# Small molecules identified in a one-week culture extract of a fungal symbiont

Mycelium of a symbiotic fungus was grown in culture for one week and extracted. The extract was analysed by liquid chromatography with tandem mass spectrometry. The work was a check on earlier compound annotations, including the leucinostatins, which are fungal peptide antibiotics, and the streptomycins. The fungal species is not named.

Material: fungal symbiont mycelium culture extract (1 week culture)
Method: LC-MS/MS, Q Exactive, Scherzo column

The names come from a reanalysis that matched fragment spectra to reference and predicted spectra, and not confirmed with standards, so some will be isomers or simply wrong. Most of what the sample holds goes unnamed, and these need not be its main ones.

5'-Deoxy-5'-(methylsulfinyl)adenosine
Glutamic acid
Glycerophosphocholine
Glycerophosphoethanolamine
Kynurenine
Lumichrome
N-Acetylphenylalanine
N1-Acetylspermidine
N6-Succinyladenosine
Pantothenic acid
Phosphocholine
S-Adenosylmethionine
Spermidine
Uracil

Much of the list comes from polyamine and methyl-group metabolism: spermidine, its acetylated form N1-acetylspermidine, S-adenosylmethionine, and a sulfinyl derivative of methylthioadenosine. Glycerophosphocholine, glycerophosphoethanolamine and phosphocholine are breakdown products of membrane phospholipids. These names came from library matching of general metabolites, and the leucinostatins and streptomycins that the analysis targeted are not among them.